LOC100282970, Putative alcohol dehydrogenase superfamily protein in Zea mays

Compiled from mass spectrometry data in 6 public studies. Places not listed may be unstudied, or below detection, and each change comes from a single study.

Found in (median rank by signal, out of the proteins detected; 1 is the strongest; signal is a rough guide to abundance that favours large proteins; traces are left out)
root (Zea mays with Herbaspirillum seropedicae)  rank 140 of 1000 (1 study)
root  rank 260 of 2200 (3 studies, 150 to 570)
leaf  rank 610 of 1500 (2 studies, 610 to 620)

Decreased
low nitrogen (10% N) vs high nitrogen (100% N) — leaves of popcorn inbred line L80 (low nitrogen use efficiency) at V6 stage — 1.6-fold (n=3)
low nitrogen (10% N) vs high nitrogen (100% N) — roots of popcorn inbred line P2 (high nitrogen use efficiency) at V6 stage — quantified only in P2 high N (n=3)

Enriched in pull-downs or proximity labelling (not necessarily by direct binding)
FEA3-TurboID pull-down vs non-transgenic pull-down — streptavidin pull-downs from shoot apices of maize plants treated with biotin vs streptavidin pull-downs from shoot apices of maize non-transgenic plants treated with biotin — quantified only in FEA3-Turbo (n=3)